REG LD45860p in Drosophila melanogaster

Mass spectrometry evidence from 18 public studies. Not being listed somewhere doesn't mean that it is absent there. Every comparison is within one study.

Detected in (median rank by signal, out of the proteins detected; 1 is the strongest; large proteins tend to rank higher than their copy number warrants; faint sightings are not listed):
• S2 cells (Drosophila melanogaster with Cricket paralysis virus); #200 of 1400 (1 study)
• S2 cells; #220 of 1400 (1 study)
• S2R+ cells; #420 of 4200 (1 study)
• prepupa; #620 of 6900 (1 study)
• embryo; #500 of 1600 (1 study)
• larva; #1300 of 5100 (2 studies, 1300 to 1400)
• head; #1400 of 5300 (3 studies, 1300 to 2000)
• midgut; #1000 of 2400 (1 study)
• whole body; #1200 of 3100 (3 studies, 860 to 1500)
• testis; #2100 of 5700 (1 study)

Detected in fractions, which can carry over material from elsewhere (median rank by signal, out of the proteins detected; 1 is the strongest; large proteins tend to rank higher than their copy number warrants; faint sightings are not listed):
• L2-4 cells, cytoplasm; #140 of 3300 (1 study)
• L2-4 cells, membranes; #200 of 3900 (1 study)
• L2-4 cells, soluble nuclear extract; #280 of 3800 (1 study)
• L2-4 cells, chromatin; #460 of 3400 (1 study)
• L2-4 cells, final pellet; #650 of 3300 (1 study)
• Kc167 cells, nucleus; #790 of 3600 (1 study)
• S2 cells, lipid droplets; #980 of 4100 (1 study)

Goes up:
• P. entomophila infection (16 h) vs uninfected, in dissected guts of adult female Drosophila melanogaster: 1.7x (n=5)
• salm knockdown vs wild type, in indirect flight muscles of adult Drosophila melanogaster: 1.5x (n=2)

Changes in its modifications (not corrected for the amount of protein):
• K67 SUMOylation (diGly remnant on lysine) (Q9V3P3): 6xHis-SUMO-TR pull-down vs wild-type control pull-down, in ovaries of adult Drosophila melanogaster, Ni-affinity purified and K-GG enriched: quantified only in His-SUMO (n=3)